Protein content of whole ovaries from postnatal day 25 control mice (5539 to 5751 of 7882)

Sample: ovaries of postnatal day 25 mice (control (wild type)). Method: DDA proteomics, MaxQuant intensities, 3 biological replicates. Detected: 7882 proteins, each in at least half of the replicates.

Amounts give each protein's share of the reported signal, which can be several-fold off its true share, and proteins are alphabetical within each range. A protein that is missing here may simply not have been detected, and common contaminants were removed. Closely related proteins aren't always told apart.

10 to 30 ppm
* Acad11
* Ace2
* Acss2
* Aif1
* Akap10
* Aktip
* Amhr2
* Amot
* Ampd3
* Anapc16
* Ankrd10
* Antxr1
* Anxa9
* App
* Arhgef25
* Arl15
* Arl6ip6
* Arsa
* Atg12
* Atxn3
* Aven
* B9d2
* Bcl2
* Bcor
* C1s1
* C2cd3
* C8g
* Camsap3
* Carmil1
* Ccl21a
* Cd109
* Cdc27
* Cdk19
* Cdkal1
* Clip2
* Colec12
* Csdc2
* Ctdsp1
* Ctif
* Cyria
* Dck
* Dhx8
* Dip2a
* Dnajc25
* Dock5
* Dpp9
* Dsn1
* Dtnbp1
* Dtx2
* Dtx3
* Dync2i2
* Egln1
* Ehd3
* Elp5
* Epb41l3
* Ercc1
* Ercc2
* Ercc3
* Ero1b
* Esr2
* F8a1
* Fam193a
* Fbxl20
* Fbxo21
* Fer
* Fgd5
* Fgf2
* Fig4
* Fkbp14
* Fkbpl
* Folr1
* Foxred1
* Fyttd1
* Gbp6
* Gfpt2
* Ggh
* Golga1
* Gvin1
* Haghl
* Haus1
* Heg1
* Homer1
* Hoxd10
* Hsd17b7
* Hspa1l
* Hyi
* Icmt
* Ift88
* Ikzf5
* Ilrun
* Irak4
* Jcad
* Kat7
* Katna1
* Kctd3
* Kiaa0319l
* Kifap3
* Kifc1
* Klhl22
* Klhl42
* Kras
* Krt20
* Lats1
* Ldhd
* Maf1
* Mafg
* Mapda
* Mapkap1
* Med19
* Med21
* Mettl2
* Mgme1
* Mgrn1
* Mkln1
* Morc2a
* Mrpl48
* Msl1
* Mxra8
* Mycbp2
* Naa16
* Nfatc2ip
* Nfkbia
* Ngly1
* Nmnat3
* Nol7
* Nova2
* Nsmce3
* Odr4
* Otulin
* Paip2b
* Parp10
* Pask
* Paxbp1
* Pdf
* Pdzk1
* Pik3ip1
* Pip4k2a
* Plbd1
* Plcl1
* Plekhf1
* Polr3k
* Ptpre
* Pwwp3b
* Pyroxd2
* Qrsl1
* Rab28
* Rab2b
* Rab4a
* Ralgapa1
* Rbm45
* Rchy1
* Rhbdf1
* Rnaseh1
* Robo2
* Rpp38
* Rtf2
* Samd1
* Sco1
* Serinc3
* Serinc5
* Sh3d19
* Sirt6
* Smarcal1
* Smg6
* Snx15
* Sox5
* Spryd7
* Stard5
* Sting1
* Stxbp4
* Sufu
* Sumf1
* Suz12
* Taf8
* Tapt1
* Tbc1d23
* Telo2
* Tlcd1
* Tmem131
* Tmem161a
* Tmem168
* Tmem184a
* Tnip1
* Tp53bp2
* Tpcn1
* Trappc11
* Trnau1ap
* Tspan8
* Ttl
* Tubb3
* Tvp23b
* Ubl3
* Upf2
* Uprt
* Urb1
* Usp40
* Vipas39
* Vps37a
* Vps8
* Wdr19
* Wdr45
* Wdr46
* Wdr73
* Wipf2
* Xxylt1
* Zdhhc5
* Zfyve21
* Zgpat
* Znf318
* Znf346
* Znf516
* Znf703
* Znf771